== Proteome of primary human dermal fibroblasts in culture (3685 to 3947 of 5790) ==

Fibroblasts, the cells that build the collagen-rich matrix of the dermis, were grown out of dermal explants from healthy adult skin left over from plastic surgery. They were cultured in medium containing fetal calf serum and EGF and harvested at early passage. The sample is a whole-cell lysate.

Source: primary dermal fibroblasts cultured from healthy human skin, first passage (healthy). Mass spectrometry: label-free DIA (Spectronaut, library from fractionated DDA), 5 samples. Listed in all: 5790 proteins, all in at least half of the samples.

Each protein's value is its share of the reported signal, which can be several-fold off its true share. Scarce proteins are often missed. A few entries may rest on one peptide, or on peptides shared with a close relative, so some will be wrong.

symbol	name	share (ppm)	seen in
GMPR2	GMP reductase 2	26	5/5
SPTLC2	Serine palmitoyltransferase 2	26	5/5
UPP1	Uridine phosphorylase 1	26	5/5
ARHGEF10	Rho guanine nucleotide exchange factor 10	26	5/5
DLGAP5	Disks large-associated protein 5	26	4/5
PPT1	Palmitoyl-protein thioesterase 1	26	5/5
LDLRAP1	Low density lipoprotein receptor adapter protein 1	26	5/5
EIF2B4	Translation initiation factor eIF2B subunit delta	26	5/5
CDR2L	Cerebellar degeneration-related protein 2-like	26	5/5
CALCOCO1	Calcium-binding and coiled-coil domain-containing protein 1	26	5/5
CDC42EP5	Cdc42 effector protein 5	26	3/5
GOLM1	Golgi membrane protein 1	26	5/5
RCL1	RNA 3'-terminal phosphate cyclase-like protein	26	5/5
ZC3H7A	Zinc finger CCCH domain-containing protein 7A	26	5/5
APCDD1L	Protein APCDD1-like	26	4/5
BAK1	Bcl-2 homologous antagonist/killer	26	5/5
MZT2B	Mitotic-spindle organizing protein 2B	26	5/5
GALNT6	Polypeptide N-acetylgalactosaminyltransferase 6	26	5/5
TFB2M	Dimethyladenosine transferase 2, mitochondrial	26	5/5
PIP4P1	Type 1 phosphatidylinositol 4,5-bisphosphate 4-phosphatase	26	4/5
BLM	RecQ-like DNA helicase BLM	26	3/5
ATP11C	Phospholipid-transporting ATPase IG	26	4/5
OTULIN	Ubiquitin thioesterase otulin	26	4/5
C19orf25	UPF0449 protein C19orf25	26	5/5
PUM2	Pumilio homolog 2	26	5/5
RFC1	Replication factor C subunit 1	26	5/5
WASHC2A	WASH complex subunit 2A	26	5/5
CEBPZ	CCAAT/enhancer-binding protein zeta	25	5/5
CCDC93	Coiled-coil domain-containing protein 93	25	5/5
CARNMT1	Carnosine N-methyltransferase	25	5/5
NCKAP1	Nck-associated protein 1	25	5/5
WDR11	WD repeat-containing protein 11	25	5/5
WIPI1	WD repeat domain phosphoinositide-interacting protein 1	25	4/5
INPPL1	Phosphatidylinositol 3,4,5-trisphosphate 5-phosphatase 2	25	5/5
YME1L1	ATP-dependent zinc metalloprotease YME1L1	25	5/5
NIF3L1	NIF3-like protein 1	25	5/5
CRYZL1	Quinone oxidoreductase-like protein 1	25	5/5
CHMP7	Charged multivesicular body protein 7	25	5/5
CHM	Rab proteins geranylgeranyltransferase component A 1	25	4/5
CLIP1	CAP-Gly domain-containing linker protein 1	25	5/5
BAZ1B	Tyrosine-protein kinase BAZ1B	25	5/5
PLK1	Serine/threonine-protein kinase PLK1	25	3/5
MDN1	Midasin	25	5/5
COL5A2	Collagen alpha-2(V) chain	25	5/5
SERINC3	Serine incorporator 3	25	4/5
CHD2	Chromodomain-helicase-DNA-binding protein 2	25	5/5
RFC4	Replication factor C subunit 4	25	5/5
AP3M2	AP-3 complex subunit mu-2	25	5/5
SETD2	Histone-lysine N-methyltransferase SETD2	25	4/5
BNIP3L	BCL2/adenovirus E1B 19 kDa protein-interacting protein 3-like	25	5/5
WASL	Actin nucleation-promoting factor WASL	25	5/5
RABGAP1	Rab GTPase-activating protein 1	25	5/5
ZC3H14	Zinc finger CCCH domain-containing protein 14	25	5/5
TSEN34	tRNA-splicing endonuclease subunit Sen34	25	5/5
LIMD2	LIM domain-containing protein 2	25	5/5
HEATR3	HEAT repeat-containing protein 3	25	5/5
PTPRM	Receptor-type tyrosine-protein phosphatase mu	25	5/5
CDKN2AIP	CDKN2A-interacting protein	25	5/5
CLIC3	Chloride intracellular channel protein 3	25	5/5
DHRS1	Dehydrogenase/reductase SDR family member 1	25	5/5
MALT1	Mucosa-associated lymphoid tissue lymphoma translocation protein 1	25	5/5
PAK1IP1	p21-activated protein kinase-interacting protein 1	25	5/5
PACSIN3	Protein kinase C and casein kinase substrate in neurons protein 3	25	5/5
NPEPL1	Probable aminopeptidase NPEPL1	25	5/5
PLEKHF1	Pleckstrin homology domain-containing family F member 1	25	5/5
ELMOD2	ELMO domain-containing protein 2	25	5/5
PPP6R1	Serine/threonine-protein phosphatase 6 regulatory subunit 1	25	5/5
RBPJ	Recombining binding protein suppressor of hairless	25	5/5
PRKCH	Protein kinase C eta type	25	5/5
ASCC3	Activating signal cointegrator 1 complex subunit 3	25	5/5
CHST14	Carbohydrate sulfotransferase 14	25	5/5
RRP7A	Ribosomal RNA-processing protein 7 homolog A	25	5/5
ROCK1	Rho-associated protein kinase 1	25	5/5
PDPK1	3-phosphoinositide-dependent protein kinase 1	25	5/5
CHERP	Calcium homeostasis endoplasmic reticulum protein	25	5/5
C14orf119	Uncharacterized protein C14orf119	25	5/5
APPL1	DCC-interacting protein 13-alpha	25	5/5
IL17RA	Interleukin-17 receptor A	25	5/5
ZNF761	Zinc finger protein 761	25	4/5
POLR2D	DNA-directed RNA polymerase II subunit RPB4	25	5/5
IFI35	Interferon-induced 35 kDa protein	25	5/5
MCUB	Calcium uniporter regulatory subunit MCUb, mitochondrial	25	5/5
TRABD	TraB domain-containing protein	25	5/5
RRP8	Ribosomal RNA-processing protein 8	25	5/5
ARK2N	Protein ARK2N	25	5/5
MYD88	Myeloid differentiation primary response protein MyD88	25	5/5
SUN1	SUN domain-containing protein 1	25	5/5
MECP2	Methyl-CpG-binding protein 2	25	5/5
SUMF1	Formylglycine-generating enzyme	25	5/5
GPAT4	Glycerol-3-phosphate acyltransferase 4	25	4/5
GSDME	Gasdermin-E	25	5/5
SPRYD4	SPRY domain-containing protein 4	24	5/5
SPECC1L	Cytospin-A	24	5/5
TSPAN3	Tetraspanin-3	24	4/5
RND3	Rho-related GTP-binding protein RhoE	24	5/5
PTCD3	Small ribosomal subunit protein mS39	24	5/5
ASAP2	Arf-GAP with SH3 domain, ANK repeat and PH domain-containing protein 2	24	5/5
TSC1	Hamartin	24	5/5
PPP1R2	Protein phosphatase inhibitor 2	24	5/5
LGALS8	Galectin-8	24	5/5
MRPS24	Small ribosomal subunit protein uS3m	24	5/5
NOC2L	Nucleolar complex protein 2 homolog	24	5/5
HDHD2	Haloacid dehalogenase-like hydrolase domain-containing protein 2	24	4/5
FXN	Frataxin, mitochondrial	24	5/5
THOC7	THO complex subunit 7	24	5/5
PIGT	GPI-anchor transamidase component PIGT	24	5/5
SSU72	RNA polymerase II subunit A C-terminal domain phosphatase SSU72	24	5/5
DPP9	Dipeptidyl peptidase 9	24	5/5
NUDT10/NUDT11	Diphosphoinositol polyphosphate phosphohydrolase 3-alpha	24	4/5
RB1	Retinoblastoma-associated protein	24	5/5
ECSIT	Evolutionarily conserved signaling intermediate in Toll pathway, mitochondrial	24	5/5
CORO2B	Coronin-2B	24	5/5
ATXN3	Ataxin-3	24	5/5
TP53I11	Tumor protein p53-inducible protein 11	24	4/5
PIGG	GPI ethanolamine phosphate transferase 2, catalytic subunit	24	5/5
PPP2R5A	Serine/threonine-protein phosphatase 2A 56 kDa regulatory subunit alpha isoform	24	5/5
NFIA	Nuclear factor 1 A-type	24	5/5
F8A1	40-kDa huntingtin-associated protein	24	5/5
DST	Dystonin	24	5/5
ZBTB7A	Zinc finger and BTB domain-containing protein 7A	24	5/5
IMPACT	Protein IMPACT	24	5/5
DNAJC13	DnaJ homolog subfamily C member 13	24	5/5
WDR13	WD repeat-containing protein 13	24	5/5
HSF1	Heat shock factor protein 1	24	5/5
GALNT1	Polypeptide N-acetylgalactosaminyltransferase 1	24	5/5
SNRNP27	U4/U6.U5 small nuclear ribonucleoprotein 27 kDa protein	24	4/5
CPD	Carboxypeptidase D	24	5/5
ARFGEF2	Brefeldin A-inhibited guanine nucleotide-exchange protein 2	24	5/5
CSNK1E	Casein kinase I isoform epsilon	24	4/5
ENOPH1	Enolase-phosphatase E1	24	5/5
DAP3	Small ribosomal subunit protein mS29	24	5/5
NME3	Nucleoside diphosphate kinase 3	24	5/5
RNF213	E3 ubiquitin-protein ligase RNF213	24	5/5
NAAA	N-acylethanolamine-hydrolyzing acid amidase	24	5/5
CFAP20	Cilia- and flagella-associated protein 20	24	5/5
LARP6	La-related protein 6	24	5/5
GHDC	GH3 domain-containing protein	24	4/5
CPT2	Carnitine O-palmitoyltransferase 2, mitochondrial	24	5/5
CDK5RAP3	CDK5 regulatory subunit-associated protein 3	24	5/5
SAP30BP	SAP30-binding protein	24	5/5
MICAL1	[F-actin]-monooxygenase MICAL1	24	5/5
TYMS	Thymidylate synthase	24	5/5
DDX54	ATP-dependent RNA helicase DDX54	24	5/5
SACS	Sacsin	24	5/5
SLX9	Ribosome biogenesis protein SLX9 homolog	24	5/5
RNF214	RING finger protein 214	24	5/5
MFSD10	Major facilitator superfamily domain-containing protein 10	24	5/5
NQO2	Ribosyldihydronicotinamide dehydrogenase [quinone]	24	4/5
MBD1	Methyl-CpG-binding domain protein 1	24	3/5
MRPL51	Large ribosomal subunit protein mL51	24	5/5
SARS2	Serine--tRNA ligase, mitochondrial	24	5/5
LHPP	Phospholysine phosphohistidine inorganic pyrophosphate phosphatase	24	5/5
GCDH	Glutaryl-CoA dehydrogenase, mitochondrial	24	5/5
HDHD5	Haloacid dehalogenase-like hydrolase domain-containing 5	24	5/5
TMEM230	Transmembrane protein 230	24	4/5
RPP30	Ribonuclease P protein subunit p30	24	5/5
COG2	Conserved oligomeric Golgi complex subunit 2	24	5/5
LSM14B	Protein LSM14 homolog B	24	5/5
SH3GLB2	Endophilin-B2	24	5/5
OSBPL10	Oxysterol-binding protein-related protein 10	24	5/5
TRAPPC6B	Trafficking protein particle complex subunit 6B	24	5/5
CTPS2	CTP synthase 2	24	5/5
MLF2	Myeloid leukemia factor 2	24	5/5
LRCH1	Leucine-rich repeat and calponin homology domain-containing protein 1	24	5/5
NCAPD2	Condensin complex subunit 1	24	5/5
GRIPAP1	GRIP1-associated protein 1	24	5/5
BDH2	Dehydrogenase/reductase SDR family member 6	24	5/5
SRGAP1	SLIT-ROBO Rho GTPase-activating protein 1	24	5/5
UFSP2	Ufm1-specific protease 2	24	5/5
RTF2	Replication termination factor 2	24	5/5
UBE2G1	Ubiquitin-conjugating enzyme E2 G1	24	5/5
SIRT2	NAD-dependent protein deacetylase sirtuin-2	24	5/5
EXOSC3	Exosome complex component RRP40	24	5/5
SH3D19	SH3 domain-containing protein 19	24	5/5
NT5C2	Cytosolic purine 5'-nucleotidase	24	5/5
CNTNAP1	Contactin-associated protein 1	24	5/5
DECR2	Peroxisomal 2,4-dienoyl-CoA reductase [(3E)-enoyl-CoA-producing]	24	5/5
NUP62	Nuclear pore glycoprotein p62	24	5/5
TCAF1	TRPM8 channel-associated factor 1	24	5/5
EPG5	Ectopic P granules protein 5 homolog	24	5/5
LYAR	Cell growth-regulating nucleolar protein	24	5/5
UBR7	Putative E3 ubiquitin-protein ligase UBR7	23	5/5
MTMR9	Myotubularin-related protein 9	23	5/5
PIP4K2B	Phosphatidylinositol 5-phosphate 4-kinase type-2 beta	23	5/5
SLC12A9	Solute carrier family 12 member 9	23	5/5
HDDC2	5'-deoxynucleotidase HDDC2	23	5/5
RNF31	E3 ubiquitin-protein ligase RNF31	23	5/5
TTI1	TELO2-interacting protein 1 homolog	23	5/5
FOCAD	Focadhesin	23	5/5
BMS1	Ribosome biogenesis protein BMS1 homolog	23	5/5
GTF2F2	General transcription factor IIF subunit 2	23	5/5
NUP85	Nuclear pore complex protein Nup85	23	5/5
LAMB2	Laminin subunit beta-2	23	5/5
EXOC6B	Exocyst complex component 6B	23	5/5
OGFOD3	2-oxoglutarate and iron-dependent oxygenase domain-containing protein 3	23	4/5
FRMD8	FERM domain-containing protein 8	23	5/5
EGFR	Epidermal growth factor receptor	23	5/5
MEIS1	Homeobox protein Meis1	23	5/5
NSD2	Histone-lysine N-methyltransferase NSD2	23	5/5
GALE	UDP-glucose 4-epimerase	23	5/5
SUOX	Sulfite oxidase, mitochondrial	23	4/5
HGFAC	Hepatocyte growth factor activator serine protease	23	4/5
SIAE	Sialate O-acetylesterase	23	5/5
RPS6KA3	Ribosomal protein S6 kinase alpha-3	23	5/5
THBS2	Thrombospondin-2	23	5/5
IFITM3	Interferon induced transmembrane protein 3	23	5/5
RBCK1	RanBP-type and C3HC4-type zinc finger-containing protein 1	23	5/5
GNE	Bifunctional UDP-N-acetylglucosamine 2-epimerase/N-acetylmannosamine kinase	23	5/5
RNF114	E3 ubiquitin-protein ligase RNF114	23	5/5
ZNF771	Zinc finger protein 771	23	5/5
GIT1	ARF GTPase-activating protein GIT1	23	5/5
YLPM1	YLP motif-containing protein 1	23	5/5
CDH2	Cadherin-2	23	4/5
MRPL20	Large ribosomal subunit protein bL20m	23	5/5
RNASEH2A	Ribonuclease H2 subunit A	23	5/5
CTBS	Di-N-acetylchitobiase	23	5/5
CDK12	Cyclin-dependent kinase 12	23	5/5
PHAX	Phosphorylated adapter RNA export protein	23	5/5
NUDC	Nuclear migration protein nudC	23	5/5
PLXNA1	Plexin-A1	23	5/5
SPAG9	C-Jun-amino-terminal kinase-interacting protein 4	23	5/5
FNBP1	Formin-binding protein 1	23	5/5
TSPAN6	Tetraspanin-6	23	5/5
PKN1	Serine/threonine-protein kinase N1	23	5/5
MOSPD2	Motile sperm domain-containing protein 2	23	5/5
PPP2R3A	Serine/threonine-protein phosphatase 2A regulatory subunit B'' subunit alpha	23	5/5
POLDIP3	Polymerase delta-interacting protein 3	23	5/5
DOCK5	Dedicator of cytokinesis protein 5	23	5/5
POC1B-GALNT4	Polypeptide N-acetylgalactosaminyltransferase	23	5/5
AARS2	Alanine--tRNA ligase, mitochondrial	23	5/5
TSR1	Pre-rRNA-processing protein TSR1 homolog	23	5/5
EXOC4	Exocyst complex component 4	23	5/5
ARFGEF1	Brefeldin A-inhibited guanine nucleotide-exchange protein 1	23	5/5
LGALS3BP	Galectin-3-binding protein	23	5/5
ANKFY1	Rabankyrin-5	23	5/5
SBF1	Myotubularin-related protein 5	23	5/5
KIF1B	Kinesin-like protein KIF1B	23	5/5
CARD19	Caspase recruitment domain-containing protein 19	23	5/5
RILPL1	RILP-like protein 1	23	5/5
VPS33A	Vacuolar protein sorting-associated protein 33A	23	5/5
WDR26	WD repeat-containing protein 26	23	5/5
POLD1	DNA polymerase delta catalytic subunit	23	5/5
PDPR	Pyruvate dehydrogenase phosphatase regulatory subunit, mitochondrial	23	5/5
PRKD2	Serine/threonine-protein kinase D2	23	5/5
BCKDK	Branched-chain alpha-ketoacid dehydrogenase kinase	23	5/5
BUD31	Protein BUD31 homolog	23	5/5
ASPSCR1	Tether containing UBX domain for GLUT4	23	5/5
PHRF1	PHD and RING finger domain-containing protein 1	23	4/5
GCC1	GRIP and coiled-coil domain-containing protein 1	23	5/5
PTX3	Pentraxin-related protein PTX3	23	4/5
IKBKB	Inhibitor of nuclear factor kappa-B kinase subunit beta	23	5/5
ATXN2L	Ataxin-2-like protein	23	5/5
HMG20A	High mobility group protein 20A	23	5/5
SEC23B	Protein transport protein Sec23B	23	5/5
USP24	Ubiquitin carboxyl-terminal hydrolase 24	23	5/5
GOLGA2	Golgin subfamily A member 2	23	5/5
TMSB15A/TMSB15B	Thymosin beta-15A	23	5/5
MSTO1	Protein misato homolog 1	23	5/5
METTL1	tRNA (guanine-N(7)-)-methyltransferase	23	5/5
GPSM1	G-protein-signaling modulator 1	23	5/5
AKT2	RAC-beta serine/threonine-protein kinase	23	5/5
PAWR	PRKC apoptosis WT1 regulator protein	23	5/5
TNPO2	Transportin-2	23	5/5